## cmpk UMP-CMP kinase, Danio rerio

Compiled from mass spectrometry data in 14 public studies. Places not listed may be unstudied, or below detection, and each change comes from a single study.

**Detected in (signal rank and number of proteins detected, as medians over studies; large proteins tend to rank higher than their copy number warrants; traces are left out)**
- liver	no. 350 of 5200 (1 study)
- PAC2 cells	no. 470 of 6400 (1 study)
- brain	no. 190 of 800 (1 study)
- sperm	no. 620 of 4700 (1 study)
- embryo	no. 900 of 7700 (1 study)
- ventricle	no. 740 of 5000 (1 study)
- atrium	no. 830 of 5300 (1 study)
- telencephalon	no. 320 of 700 (1 study)
- larva	no. 750 of 3500 (2 studies, 550 to 960)
- medulla oblongata	no. 320 of 580 (1 study)
- retina	no. 510 of 1300 (1 study)
- tectum and habenula	no. 400 of 720 (1 study)
- larval trunk	no. 1800 of 5700 (1 study)
- eye	no. 1300 of 2700 (1 study)
- endothelial cells	no. 1100 of 2000 (1 study)

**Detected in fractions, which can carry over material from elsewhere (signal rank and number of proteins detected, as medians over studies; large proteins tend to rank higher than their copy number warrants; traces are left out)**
- lens, cortex	no. 430 of 1600 (1 study)

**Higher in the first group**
- whole eyes of adult zebrafish; bbs1 knockout vs wild type: 2.8x (n=4)

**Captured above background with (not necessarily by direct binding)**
- BONCAT (DBCO-agarose click) pull-downs from whole zebrafish larvae; AHA-labeled (4 mM, 48 h) vs unlabeled control: quantified only in AHA 48 h (n=3)